== trpR (NAD(P)H dehydrogenase (quinone)) in Zymomonas mobilis ==

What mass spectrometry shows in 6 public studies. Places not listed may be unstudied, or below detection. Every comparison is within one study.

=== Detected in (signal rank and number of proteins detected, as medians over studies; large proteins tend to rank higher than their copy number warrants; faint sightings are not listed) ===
- cultured cells | rank 460 of 1500 (6 studies, 400 to 580)

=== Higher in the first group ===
- xylose-utilizing Zymomonas mobilis 2032 cells fermenting synthetic hydrolysate; lignocellulose-derived inhibitors vs none, mid-glucose phase: 1.5× (n=3)
- cell pellets of Zymomonas mobilis ZM4 expressing Caulobacter crescentus glycosyl hydrolase GH3; cellobiose-adapted growth vs glucose growth: 5.7× (n=3)
- cell pellets of Zymomonas mobilis ZM4 expressing Caulobacter crescentus glycosyl hydrolase GH3; sucrose-adapted growth vs glucose growth: 2.3× (n=3)
- extracellular fraction (culture supernatant) of Zymomonas mobilis ZM4 expressing Caulobacter crescentus glycosyl hydrolase GH3; cellobiose-adapted growth vs glucose growth: 3.4× (n=3)
- extracellular fraction (culture supernatant) of Zymomonas mobilis ZM4 expressing Caulobacter crescentus glycosyl hydrolase GH3; sucrose-adapted growth vs glucose growth: 2.8× (n=3)
- Zymomonas mobilis ZM4 cells grown in rich medium with glucose; aerobic vs anaerobic growth, rich medium, growth phase: 4.3× (n=3)
- Zymomonas mobilis ZM4 cells grown in rich medium with glucose; aerobic vs anaerobic growth, rich medium, stationary phase: 4.2× (n=3)
- anaerobic minimal-medium cultures of Zymomonas mobilis ZM4 grown on glucose; 6 h vs first sample during ammonium-limited shift to N2 fixation: 4.2× (n=3)
- Zymomonas mobilis ZM4 cultures grown anaerobically; 25% hydrolysate vs minimal medium: 1.5× (n=3)
- Zymomonas mobilis ZM4 cultures grown anaerobically; 0.8 M ethanol vs untreated minimal medium: 1.7× (n=3)
- Zymomonas mobilis ZM4 cultures grown anaerobically; 0.1 M isobutanol vs untreated minimal medium: 1.8× (n=4)
- Zymomonas mobilis ZM4 cultures grown anaerobically; 0.15 M isobutanol vs untreated minimal medium: 3.4× (n=4)